Os04g0473400 60S ribosomal protein L6 in Oryza sativa

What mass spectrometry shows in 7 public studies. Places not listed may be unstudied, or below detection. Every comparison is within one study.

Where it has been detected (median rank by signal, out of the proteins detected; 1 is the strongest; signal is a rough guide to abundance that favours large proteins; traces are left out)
seed	no. 250 of 6000 (1 study)
cultured cells	no. 280 of 1900 (1 study)
seedling	no. 500 of 4200 (1 study)
leaf	no. 640 of 6800 (4 studies, 530 to 880)
shoot (Oryza sativa with Rhizoctonia solani)	no. 790 of 4300 (1 study)
shoot	no. 790 of 4300 (1 study)

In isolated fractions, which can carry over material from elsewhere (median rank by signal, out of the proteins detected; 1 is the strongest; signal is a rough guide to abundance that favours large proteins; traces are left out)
shoot, extracellular vesicles	no. 560 of 3900 (1 study)
shoot, extracellular vesicles (Oryza sativa with Rhizoctonia solani)	no. 520 of 3300 (1 study)

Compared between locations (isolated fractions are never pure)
seed vs leaf, in Oryza sativa: 2.9x higher (n=3)